Os02g0815000 – Os02g0815000 protein, Oryza sativa [A0A0P0VR59]

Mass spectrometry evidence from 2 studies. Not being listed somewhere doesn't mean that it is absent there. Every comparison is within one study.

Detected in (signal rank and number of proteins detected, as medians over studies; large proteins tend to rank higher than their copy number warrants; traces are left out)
cultured cells — no. 970 of 1900 (1 study)
shoot (Oryza sativa with Rhizoctonia solani) — no. 2200 of 4300 (1 study)
shoot — no. 2500 of 4300 (1 study)

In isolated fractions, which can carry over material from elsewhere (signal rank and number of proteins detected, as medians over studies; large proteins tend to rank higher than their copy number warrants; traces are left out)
shoot, extracellular vesicles — no. 630 of 3900 (1 study)